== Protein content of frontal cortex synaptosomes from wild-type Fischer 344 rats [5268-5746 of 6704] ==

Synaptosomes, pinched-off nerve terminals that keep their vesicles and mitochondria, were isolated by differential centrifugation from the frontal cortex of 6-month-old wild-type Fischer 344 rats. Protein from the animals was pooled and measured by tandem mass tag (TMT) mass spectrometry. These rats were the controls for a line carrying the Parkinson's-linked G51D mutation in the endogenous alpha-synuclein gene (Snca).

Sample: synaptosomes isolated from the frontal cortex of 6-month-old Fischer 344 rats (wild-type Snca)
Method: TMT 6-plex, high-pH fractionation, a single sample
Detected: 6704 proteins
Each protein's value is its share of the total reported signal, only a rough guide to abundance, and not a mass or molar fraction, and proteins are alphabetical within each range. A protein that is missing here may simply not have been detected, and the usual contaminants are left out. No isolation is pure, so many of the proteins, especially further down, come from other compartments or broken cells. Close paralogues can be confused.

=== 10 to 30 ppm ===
A1bg
Aamp
Acot8
Acvr1
Acvr1c
Adck1
Afap1l2
Ag2
Akr1c15
Aldh3a1
Amd1
Ankhd1
Ankrd27
Ankrd46
Ankrd49
Ano4
Ap1s2
Ap5z1
Arhgap10
Arhgef10
Arhgef28
Arhgef4
Arhgef40
Arpin
Atg101
Atp11a
Atp11b
Atxn1
B3galt6
B4galnt4
Baalc
Bank1
Bbs5
Bbs7
Bcas2
Bccip
Bclaf1
Bmp2k
Bola1
Bptf
Brix1
Brms1l
Btbd1
C13h2orf76
C5h1orf50
Cacna1i
Camk2n1/Camk2n2
Carmil3
Cbarp
Ccdc115
Ccdc85a
Ccdc90b
Cck
Cdh19
Cdh5
Cdk11b
Cdk12
Cdkal1
Celf1
Cenpv
Ces1c
Champ1
Chmp1b
Chmp6
Chmp7
Chpf
Chrnb2
Clcc1
Clcn7
Clip4
Clptm1l
Cmc2
Cmtm4
Cnot2
Cntnap5a
Cobl
Cobll1
Commd9
Copz1
Cpox
Cpsf1
Cpsf2
Crip1
Crppa
Csnk1d
Cstf1
Ctbp2
Ctnnal1
Ctsk
Cxhxorf38
Cyp4f4/Cyp4f3/Cyp4f6
Cystm1
Dcaf1
Dcp1a
Ddx21
Ddx23
Dek
Dennd6a
Dera
Dhcr7
Dipk1b
Dkc1
Dmap1
Dnajc15
Dnajc30
Dnph1
Doc2b
Dph2
Dus2
Dus3l
Dusp7
Dut
Eef2k
Eif2s3
Emsy
ENSRNOG00000064269
Ephb1
Ephx4
Eral1
Ercc3
Etnppl
F1M8P6
F2
Fam117b
Fam163b
Fam172a
Fam20b
Fam210b
Fam98b
Far1
Fastk
Fbl
Fbln2
Fbxo30
Fbxo38
Fbxw2
Fez1
Fgd4
Fgf1
Fkbp1b
Fkbp9
Fmc1
Fras1
Frmd4a
Frs3
Fstl4
Fyb1
Fzd2
Gab2
Galns
Galnt1
Galnt14
Gas6
Gcat
Get1
Gfpt1
Gid8
Gna12
Gorasp1
Gosr2
Gprin2
Gpx3
Gpx7
Gramd1a
Gtf3c1
Gtpbp10
H2afy2
H6pd
Hbe2
Hcn3
Hcn4
Hdac8
Hdgfl2
Heg1
Hhatl
Hif1an
Hist3h2bb
Hmga1
Hmgcr
Hnmt
Hoga1
Homer3
Hook1
Hscb
Hspb1
Ift52
Ift70b/Ift70a2
Insyn2a
Irf2bp1
Irgm
Irs2
Itgb3
Itpk1
Itpr3
Ivns1abp
Kcnd1
Kcnt2
Kctd6
Khk
Klhl17
Klhl26
Klhl29
Klhl3
Kpna4
Kptn
Kxd1
Lama4
Lama5
Lamc1
Lgals3
Lig4
Lmcd1
Lmln
Lonp2
Lrfn3
Lrrfip1
Lrrk2
Lsg1
Luc7l
Macir
Man1c1
Man2a1
Mapk4
Mapk8ip1
Mdn1
Med1
Megf8
Metap1
Mettl17
Mgat2
Mllt11
Mmgt1
Morc3
Mospd1
Mospd2
Mrfap1
Mrpl27
Mrpl50
Mtif3
Mtrex
Mx3/Mx2/Mx1
Mylk2
Myo5b
Myof
N4bp3
Naglu
Nat2
Ndor1
Ndufaf5
Nf2
Nfat5
Nfix
Nid1
Nle1
Nmnat1
Nos1ap
Nr3c1
Nudt12
Numa1
Nup43
Nup50
Nxf1
Ogfr
Orm1
Otud7a
Pacsin3
Paf1
Papola
Pard3
Parp14
Parp3
Parp4
Pbld
Pcbd1
Pcbp3
Pcdhga12
Pcdhgc3
Pcsk1n
Pdcl3
Pdia5
Pelp1
Phax
Phlda3
Phospho1
Pigq
Pja2
Pkml1
Pla2g15
Plcb3
Pld2
Plin4
Plppr2
Pmch
Pnck
Polb
Polr1c
Polr2g
Polr2i
Pom121
Pomk
Pomt1
Ppip5k2
Ppp1r1b
Ppp2cb
Ppp2r2b
Ppp4r2
Ppp4r4
Prelp
Prickle1
Prkd1
Prrc1
Prune2
Ptp4a3
Pxn
Q6AXM9 (RNA ligase 1)
Qsox2
Rab11fip4
Rab37
Rabep2
Rabggtb
Rabif
Rad21
Raf1
Rarres2
Rbbp5
Rbm12
Rbm15
Rbm22
Rbm26
Rbm27
Rbm3
Rbm42
Rbm8a
Rbmxrtl/Rbmxl1
Retreg3
Rftn1
RGD1311783
Rgs20
Rgs8
Rgs9
Rhbdd2
Rig1
Rimoc1
Rnf149
Rnf150
Rnf41
Rpap1
Rpf2
Rprd1b
Rps15
Rtn4rl2
Rundc3b
Ryr3
S100z
Satb1
Scg5
Scgn
Sec23b
Selenot
Sema5b
Serping1
Sfr1
Sfxn4
Sgcd
Sgk3
Sh2d3c
Sh3bp4
Sharpin
Shf
Shisa6
Sidt2
Sin3a
Slc18a3
Slc25a29
Slc27a3
Slc29a1
Slc35g2
Slc38a9
Slc8a3
Smg9
Smim26
Snrpepl2
Snx11
Snx8
Sparc
Spryd7
Sra1
Srp9
Srsf5
Stambpl1
Stard4
Stard7
Stom
Strip2
Sumo1
Sumo3
Surf1
Susd5
Syt4
Szt2
Tbc1d5
Tbc1d8
Tcaf1
Tctn2
Tefm
Tesk1
Tex264
Tgs1
Thnsl2
Thrap3
Thumpd3
Tigar
Timm23
Tmed5
Tmem109
Tmem143
Tmem160
Tmem231
Tmem25
Tmem256
Tmem70
Tmub1
Tnk2
Tnks
Tom1l1
Tomm22
Tor1aip1
Tpd52l1
Trabd
Trak2
Trappc2b
Trim35
Tspan2
Ttc39c
Ttc9b
Ttl
Ttr
Txndc16
Tyw1
Ubap1
Ube2f
Ube2g1
Ubl4a
Ubqln1
Uck1
Uevld
Ugt1a7
Ugt8
Unc119b
Unc13b
Unc13c
Unc5a
Usp22
Usp39
Ust
Vangl2
Vasn
Vps26c
Vtn
Vwa5b2
Washc1
Washc3
Wbp11
Wnk3
Wnk4
Wrnip1
Wwc3
Xrn2
Xylt1
Ydjc
Zc3h4
Zc3hav1
Zdhhc20
Zeb2
Zfp326
Zfp330
Zfyve26
Zfyve27
Zng1